## MX2 proximity partners in human U87-MG cells during early HSV-1 infection (TurboID proximity labelling) (rows 1–165 of 331)

MX2 is an interferon-inducible dynamin-like GTPase that restricts herpes simplex virus 1 and HIV-1 by engaging incoming capsids before their genomes reach the nucleus. U87-MG glioblastoma cells expressing doxycycline-induced MX2 fused to TurboID were bound with HSV-1 on ice at high multiplicity. They were then warmed and labelled with biotin for two hours, covering virus entry. The control line releases TurboID from MX2 through a functional T2A cleavage site, so the comparison shows what lies specifically near MX2.

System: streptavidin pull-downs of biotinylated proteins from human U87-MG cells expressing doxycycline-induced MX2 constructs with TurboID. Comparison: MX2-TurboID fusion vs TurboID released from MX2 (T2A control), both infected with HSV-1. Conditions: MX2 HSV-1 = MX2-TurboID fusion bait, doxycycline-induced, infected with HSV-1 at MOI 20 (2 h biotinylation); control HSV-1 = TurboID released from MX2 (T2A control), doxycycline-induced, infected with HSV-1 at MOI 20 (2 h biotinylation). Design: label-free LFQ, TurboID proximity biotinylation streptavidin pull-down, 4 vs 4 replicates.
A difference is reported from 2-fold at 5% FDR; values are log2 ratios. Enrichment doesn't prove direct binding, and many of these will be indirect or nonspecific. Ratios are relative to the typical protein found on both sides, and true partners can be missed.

Of 2008 proteins tested, 331 were enriched.

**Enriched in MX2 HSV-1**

| symbol | accession | protein | log2 fold change | replicates agreeing | q |
| --- | --- | --- | --- | --- | --- |
| SAMD4B | Q5PRF9 | Protein Smaug homolog 2 | +5.4 | 4/4 | 3e-07 |
| SAMD4A | Q9UPU9 | Protein Smaug homolog 1 | +5.0 | 4/4 | 2e-08 |
| FAM120C | Q9NX05 | Constitutive coactivator of PPAR-gamma-like protein 2 | +4.9 | 4/4 | 2e-07 |
| TNPO2 | O14787 | Transportin-2 | +4.5 | 4/4 | 8e-12 |
| TNPO1 | Q92973 | Transportin-1 | +4.1 | 4/4 | 8e-12 |
| IPO4 | Q8TEX9 | Importin-4 | +3.9 | 4/4 | 7e-07 |
| RGPD5 | Q99666 | RANBP2-like and GRIP domain-containing protein 5/6 | +3.7 | 4/4 | 2e-09 |
| FUBP3 | Q96I24 | Far upstream element-binding protein 3 | +3.7 | 4/4 | 8e-12 |
| RC3H1 | Q5TC82 | Roquin-1 | +3.7 | 4/4 | 2e-06 |
| IGF2BP2 | Q9Y6M1 | Insulin-like growth factor 2 mRNA-binding protein 2 | +3.6 | 4/4 | 8e-09 |
| RBMS1 | P29558 | RNA-binding motif, single-stranded-interacting protein 1 | +3.6 | 4/4 | 3e-09 |
| UBE2I | P63279 | SUMO-conjugating enzyme UBC9 | +3.3 | 4/4 | 2e-07 |
| TRIM56 | Q9BRZ2 | E3 ubiquitin-protein ligase TRIM56 | +3.3 | 4/4 | 1e-08 |
| LSM14A | Q8ND56 | Protein LSM14 homolog A | +3.2 | 4/4 | 4e-09 |
| SCYL2 | Q6P3W7 | SCY1-like protein 2 | +3.2 | 4/4 | 7e-06 |
| NAP1L4 | Q99733 | Nucleosome assembly protein 1-like 4 | +3.2 | 4/4 | 8e-12 |
| SEC16A | O15027 | Protein transport protein Sec16A | +3.1 | 4/4 | 2e-07 |
| NUP35 | Q8NFH5 | Nucleoporin NUP35 | +3.1 | 4/4 | 8e-08 |
| NUP58 | Q9BVL2 | Nucleoporin p58/p45 | +3.0 | 4/4 | 7e-08 |
| CPEB2/CPEB3 | Q7Z5Q1 | Cytoplasmic polyadenylation element-binding protein 2 | +3.0 | 4/4 | 4e-07 |
| R3HDM1 | Q15032 | R3H domain-containing protein 1 | +3.0 | 4/4 | 2e-08 |
| ENTR1 | Q96C92 | Endosome-associated-trafficking regulator 1 | +3.0 | 4/4 | 2e-08 |
| YTHDF1 | Q9BYJ9 | YTH domain-containing family protein 1 | +3.0 | 4/4 | 1e-09 |
| MBNL2 | Q5VZF2 | Muscleblind-like protein 2 | +2.9 | 4/4 | 5e-06 |
| IGF2BP3 | O00425 | Insulin-like growth factor 2 mRNA-binding protein 3 | +2.9 | 4/4 | 1e-08 |
| RNF114 | Q9Y508 | E3 ubiquitin-protein ligase RNF114 | +2.9 | 4/4 | 1e-06 |
| YTHDF2 | Q9Y5A9 | YTH domain-containing family protein 2 | +2.9 | 4/4 | 3e-11 |
| ASCC2 | Q9H1I8 | Activating signal cointegrator 1 complex subunit 2 | +2.8 | 4/4 | 9e-07 |
| MCCC1 | Q96RQ3 | Methylcrotonoyl-CoA carboxylase subunit alpha, mitochondrial | +2.8 | 4/4 | 2e-07 |
| PJA2 | O43164 | E3 ubiquitin-protein ligase Praja-2 | +2.8 | 4/4 | 7e-06 |
| SECISBP2L | Q93073 | Selenocysteine insertion sequence-binding protein 2-like | +2.8 | 4/4 | 9e-09 |
| NAP1L1 | P55209 | Nucleosome assembly protein 1-like 1 | +2.8 | 4/4 | 9e-11 |
| MED4 | Q9NPJ6 | Mediator of RNA polymerase II transcription subunit 4 | +2.8 | 2/2 | 2e-05 |
| NFX1 | Q12986 | Transcriptional repressor NF-X1 | +2.8 | 4/4 | 4e-09 |
| RANBP2 | P49792 | E3 SUMO-protein ligase RanBP2 | +2.7 | 4/4 | 8e-12 |
| NUP62 | P37198 | Nuclear pore glycoprotein p62 | +2.7 | 4/4 | 1e-10 |
| IPO7 | O95373 | Importin-7 | +2.7 | 4/4 | 9e-11 |
| MBNL1 | Q9NR56 | Muscleblind-like protein 1 | +2.7 | 4/4 | 1e-06 |
| MCM3AP | O60318 | Germinal-center associated nuclear protein | +2.7 | 4/4 | 6e-07 |
| HELZ | P42694 | Probable helicase with zinc finger domain | +2.7 | 4/4 | 1e-09 |
| EIF4ENIF1 | Q9NRA8 | Eukaryotic translation initiation factor 4E transporter | +2.6 | 4/4 | 4e-08 |
| IPO9 | Q96P70 | Importin-9 | +2.6 | 4/4 | 2e-10 |
| NUP54 | Q7Z3B4 | Nucleoporin p54 | +2.6 | 4/4 | 2e-11 |
| FAM120A | Q9NZB2 | Constitutive coactivator of PPAR-gamma-like protein 1 | +2.6 | 4/4 | 2e-10 |
| HNRNPH3 | P31942 | Heterogeneous nuclear ribonucleoprotein H3 | +2.6 | 4/4 | 7e-11 |
| TOP3B | O95985 | DNA topoisomerase 3-beta-1 | +2.6 | 4/4 | 9e-09 |
| TUT7 | Q5VYS8 | Terminal uridylyltransferase 7 | +2.5 | 4/4 | 1e-09 |
| SMG7 | Q92540 | Nonsense-mediated mRNA decay factor SMG7 | +2.5 | 4/4 | 1e-08 |
| DDX3X | O00571 | ATP-dependent RNA helicase DDX3X | +2.5 | 4/4 | 8e-12 |
| CNOT9 | Q92600 | CCR4-NOT transcription complex subunit 9 | +2.5 | 4/4 | 3e-07 |
| CNOT4 | O95628 | CCR4-NOT transcription complex subunit 4 | +2.5 | 4/4 | 5e-09 |
| IPO8 | O15397 | Importin-8 | +2.5 | 4/4 | 3e-10 |
| GRSF1 | Q12849 | G-rich sequence factor 1 | +2.5 | 4/4 | 5e-08 |
| PRRC2A | P48634 | Protein PRRC2A | +2.4 | 4/4 | 3e-11 |
| TRIM37 | O94972 | E3 ubiquitin-protein ligase TRIM37 | +2.4 | 4/4 | 8e-05 |
| STAU1 | O95793 | Double-stranded RNA-binding protein Staufen homolog 1 | +2.4 | 4/4 | 2e-11 |
| PUM1 | Q14671 | Pumilio homolog 1 | +2.4 | 4/4 | 3e-11 |
| SQSTM1 | Q13501 | Sequestosome-1 | +2.4 | 4/4 | 2e-11 |
| PRKCI | P41743 | Protein kinase C iota type | +2.4 | 4/4 | 3e-08 |
| CNOT2 | Q9NZN8 | CCR4-NOT transcription complex subunit 2 | +2.4 | 4/4 | 2e-08 |
| GARRE1 | O15063 | Granule associated Rac and RHOG effector protein 1 | +2.4 | 4/4 | 0.0001 |
| PRRC2B | Q5JSZ5 | Protein PRRC2B | +2.4 | 4/4 | 9e-11 |
| NUP88 | Q99567 | Nuclear pore complex protein Nup88 | +2.4 | 4/4 | 8e-11 |
| NFATC2 | Q13469 | Nuclear factor of activated T-cells, cytoplasmic 2 | +2.3 | 4/4 | 5e-09 |
| DHX57 | Q6P158 | Putative ATP-dependent RNA helicase DHX57 | +2.3 | 4/4 | 3e-08 |
| ZFP36L1 | Q07352 | mRNA decay activator protein ZFP36L1 | +2.3 | 4/4 | 7e-09 |
| TCHP | Q9BT92 | Trichoplein keratin filament-binding protein | +2.3 | 4/4 | 4e-07 |
| SHKBP1 | Q8TBC3 | SH3KBP1-binding protein 1 | +2.3 | 4/4 | 5e-07 |
| CCDC9B | Q6ZUT6 | Coiled-coil domain-containing protein 9B | +2.3 | 4/4 | 5e-06 |
| LSM14B | Q9BX40 | Protein LSM14 homolog B | +2.3 | 4/4 | 1e-07 |
| YBX1 | P67809 | Y-box-binding protein 1 | +2.3 | 4/4 | 6e-06 |
| PARP4 | Q9UKK3 | Protein mono-ADP-ribosyltransferase PARP4 | +2.3 | 4/4 | 3e-11 |
| KDELR2 | P33947 | ER lumen protein-retaining receptor 2 | +2.2 | 4/4 | 0.0006 |
| TDRD3 | Q9H7E2 | Tudor domain-containing protein 3 | +2.2 | 4/4 | 1e-06 |
| YTHDF3 | Q7Z739 | YTH domain-containing family protein 3 | +2.2 | 4/4 | 8e-09 |
| KIAA1217 | Q5T5P2 | Sickle tail protein homolog | +2.2 | 4/4 | 1e-07 |
| USP53 | Q70EK8 | Ubiquitin carboxyl-terminal hydrolase 53 | +2.2 | 4/4 | 3e-06 |
| PUM2 | Q8TB72 | Pumilio homolog 2 | +2.2 | 4/4 | 7e-08 |
| EIF4E2 | O60573 | Eukaryotic translation initiation factor 4E type 2 | +2.2 | 4/4 | 2e-10 |
| DHX30 | Q7L2E3 | ATP-dependent RNA helicase DHX30 | +2.2 | 4/4 | 1e-08 |
| IPO5 | O00410 | Importin-5 | +2.2 | 4/4 | 1e-08 |
| MAGED1 | Q9Y5V3 | Melanoma-associated antigen D1 | +2.2 | 4/4 | 3e-09 |
| FAM193A | P78312 | Protein FAM193A | +2.2 | 4/4 | 6e-07 |
| ZC3H7A | Q8IWR0 | Zinc finger CCCH domain-containing protein 7A | +2.2 | 4/4 | 5e-09 |
| DTX3L | Q8TDB6 | E3 ubiquitin-protein ligase DTX3L | +2.1 | 4/4 | 8e-06 |
| TRAF3IP2 | O43734 | E3 ubiquitin ligase TRAF3IP2 | +2.1 | 4/4 | 9e-07 |
| MKRN2 | Q9H000 | E3 ubiquitin-protein ligase makorin-2 | +2.1 | 4/4 | 3e-08 |
| RC3H2 | Q9HBD1 | Roquin-2 | +2.1 | 4/4 | 4e-07 |
| NUP98 | P52948 | Nuclear pore complex protein Nup98-Nup96 | +2.1 | 4/4 | 2e-11 |
| ERLIN1 | O75477 | Erlin-1 | +2.1 | 4/4 | 2e-07 |
| DOK1 | Q99704 | Docking protein 1 | +2.1 | 4/4 | 4e-07 |
| CNOT1 | A5YKK6 | CCR4-NOT transcription complex subunit 1 | +2.0 | 4/4 | 1e-09 |
| PRRC2C | Q9Y520 | Protein PRRC2C | +2.0 | 4/4 | 1e-08 |
| DAZAP1 | Q96EP5 | DAZ-associated protein 1 | +2.0 | 3/3 | 2e-05 |
| AGFG2 | O95081 | Arf-GAP domain and FG repeat-containing protein 2 | +2.0 | 4/4 | 4e-07 |
| PPP1R12A | O14974 | Protein phosphatase 1 regulatory subunit 12A | +2.0 | 4/4 | 2e-10 |
| ATXN2 | Q99700 | Ataxin-2 | +2.0 | 4/4 | 2e-08 |
| NUP214 | P35658 | Nuclear pore complex protein Nup214 | +2.0 | 4/4 | 7e-11 |
| KPNB1 | Q14974 | Importin subunit beta-1 | +2.0 | 4/4 | 1e-09 |
| VDAC1 | P21796 | Non-selective voltage-gated ion channel VDAC1 | +2.0 | 4/4 | 4e-07 |
| CPEB4 | Q17RY0 | Cytoplasmic polyadenylation element-binding protein 4 | +2.0 | 4/4 | 2e-09 |
| WDR6 | Q9NNW5 | tRNA (34-2'-O)-methyltransferase regulator WDR6 | +2.0 | 4/4 | 4e-08 |
| RALGAPB | Q86X10 | Ral GTPase-activating protein subunit beta | +1.9 | 4/4 | 2e-05 |
| ZC3HAV1 | Q7Z2W4 | Zinc finger CCCH-type antiviral protein 1 | +1.9 | 4/4 | 3e-11 |
| XRN1 | Q8IZH2 | 5'-3' exoribonuclease 1 | +1.9 | 4/4 | 7e-11 |
| PCCB | P05166 | Propionyl-CoA carboxylase beta chain, mitochondrial | +1.9 | 4/4 | 2e-08 |
| ANKHD1 | Q8IWZ3 | Ankyrin repeat and KH domain-containing protein 1 | +1.9 | 4/4 | 4e-10 |

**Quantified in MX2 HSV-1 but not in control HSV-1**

| symbol | protein id | description | replicates detected |
| --- | --- | --- | --- |
| RBMS3 | Q6XE24 | RNA-binding motif, single-stranded-interacting protein 3 | 4/4 |
| RBM47 | A0AV96 | RNA-binding protein 47 | 4/4 |
| RAB6A/RAB6B/RAB39A | P20340 | Ras-related protein Rab-6A | 4/4 |
| SECISBP2 | Q96T21 | Selenocysteine insertion sequence-binding protein 2 | 4/4 |
| PARP12 | Q9H0J9 | Protein mono-ADP-ribosyltransferase PARP12 | 4/4 |
| SIK3 | Q9Y2K2 | Serine/threonine-protein kinase SIK3 | 4/4 |
| RBM4/RBM4B | Q9BWF3 | RNA-binding protein 4 | 4/4 |
| STAU2 | Q9NUL3 | Double-stranded RNA-binding protein Staufen homolog 2 | 4/4 |
| GIGYF1 | O75420 | GRB10-interacting GYF protein 1 | 4/4 |
| RPL37A | P61513 | Large ribosomal subunit protein eL43 | 4/4 |
| RUNX1 | Q01196 | Runt-related transcription factor 1 | 4/4 |
| NAV1 | Q8NEY1 | Neuron navigator 1 | 4/4 |
| BAG2 | O95816 | BAG family molecular chaperone regulator 2 | 4/4 |
| PSMA7 | O14818 | Proteasome subunit alpha type-7 | 4/4 |
| R3HDM2 | Q9Y2K5 | R3H domain-containing protein 2 | 4/4 |
| RBFOX1/RBFOX2 | Q9NWB1 | RNA binding protein fox-1 homolog 1 | 4/4 |
| MRTFB | Q9ULH7 | Myocardin-related transcription factor B | 4/4 |
| VRK1 | Q99986 | Serine/threonine-protein kinase VRK1 | 4/4 |
| RNH1 | P13489 | Ribonuclease inhibitor | 4/4 |
| DNAJC11 | Q9NVH1 | DnaJ homolog subfamily C member 11 | 4/4 |
| SUCLG1 | P53597 | Succinate--CoA ligase [ADP/GDP-forming] subunit alpha, mitochondrial | 4/4 |
| PSMB1 | P20618 | Proteasome subunit beta type-1 | 4/4 |
| KIAA1191 | Q96A73 | Putative monooxygenase p33MONOX | 4/4 |
| RPS13 | P62277 | Small ribosomal subunit protein uS15 | 4/4 |
| BABAM2 | Q9NXR7 | BRISC and BRCA1-A complex member 2 | 4/4 |
| DENND6A | Q8IWF6 | Protein DENND6A | 4/4 |
| NCOR1 | O75376 | Nuclear receptor corepressor 1 | 4/4 |
| RABGAP1L | Q5R372 | Rab GTPase-activating protein 1-like | 4/4 |
| AKT1 | P31749 | RAC-alpha serine/threonine-protein kinase | 4/4 |
| AURKA | O14965 | Aurora kinase A | 4/4 |
| NBR1 | Q14596 | Next to BRCA1 gene 1 protein | 4/4 |
| FRMD6 | Q96NE9 | FERM domain-containing protein 6 | 4/4 |
| PHLDA1 | Q8WV24 | Pleckstrin homology-like domain family A member 1 | 4/4 |
| PSMA6 | P60900 | Proteasome subunit alpha type-6 | 4/4 |
| PAN2 | Q504Q3 | PAN2-PAN3 deadenylation complex catalytic subunit PAN2 | 4/4 |
| APEH | P13798 | Acylamino-acid-releasing enzyme | 4/4 |
| AGO1 | Q9UL18 | Protein argonaute-1 | 4/4 |
| TANC2 | Q9HCD6 | Protein TANC2 | 4/4 |
| TNRC6C | Q9HCJ0 | Trinucleotide repeat-containing gene 6C protein | 4/4 |
| DNAJB2 | P25686 | DnaJ homolog subfamily B member 2 | 4/4 |
| FAR1 | Q8WVX9 | Fatty acyl-CoA reductase 1 | 4/4 |
| ARHGEF6 | Q15052 | Rho guanine nucleotide exchange factor 6 | 4/4 |
| PSMA5 | P28066 | Proteasome subunit alpha type-5 | 4/4 |
| KIF2A | O00139 | Kinesin-like protein KIF2A | 4/4 |
| CEP78 | Q5JTW2 | Centrosomal protein of 78 kDa | 4/4 |
| FSCN1 | Q16658 | Fascin | 4/4 |
| PSMB7 | Q99436 | Proteasome subunit beta type-7 | 4/4 |
| MTHFD1L | Q6UB35 | Monofunctional C1-tetrahydrofolate synthase, mitochondrial | 4/4 |
| IFT172 | Q9UG01 | Intraflagellar transport protein 172 homolog | 4/4 |
| BLTP3B | A0JNW5 | Bridge-like lipid transfer protein family member 3B | 4/4 |
| TACC2 | O95359 | Transforming acidic coiled-coil-containing protein 2 | 4/4 |
| HADH | Q16836 | Hydroxyacyl-coenzyme A dehydrogenase, mitochondrial | 4/4 |
| ACACB | O00763 | Acetyl-CoA carboxylase 2 | 4/4 |
| NCKIPSD | Q9NZQ3 | NCK-interacting protein with SH3 domain | 4/4 |
| AGTPBP1 | Q9UPW5 | Cytosolic carboxypeptidase 1 | 4/4 |
| TBC1D15 | Q8TC07 | TBC1 domain family member 15 | 4/4 |
| ARHGAP10 | A1A4S6 | Rho GTPase-activating protein 10 | 4/4 |
| DDX60L | Q5H9U9 | Probable ATP-dependent RNA helicase DDX60-like | 4/4 |

Neighbours of MX2 during infection combine nuclear pore and transport components with RNA-granule and mRNA-regulatory proteins. The pore and transport side includes NUP35, NUP58, RGPD5, TNPO1, TNPO2 and IPO4. The RNA side includes SAMD4A, SAMD4B, FAM120C, LSM14A, YTHDF1, YTHDF2, IGF2BP2 and IGF2BP3, which fits MX2 forming cytoplasmic condensates that hold nucleoporin-like FG proteins.